**SCPL27, Serine carboxypeptidase-like 27 in Arabidopsis thaliana**

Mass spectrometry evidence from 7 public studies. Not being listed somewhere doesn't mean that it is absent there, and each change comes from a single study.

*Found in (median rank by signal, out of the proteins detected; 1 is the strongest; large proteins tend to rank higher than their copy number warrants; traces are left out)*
root; #3200 of 7800 (2 studies, 1300 to 5200)
whole plant; #3900 of 10000 (1 study)
seedling; #2800 of 4800 (2 studies, 2500 to 3000)
seed; #5200 of 7800 (1 study)

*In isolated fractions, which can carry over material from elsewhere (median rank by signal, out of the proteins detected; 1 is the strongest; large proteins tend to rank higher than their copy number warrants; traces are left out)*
leaf, cell wall; #590 of 2300 (1 study)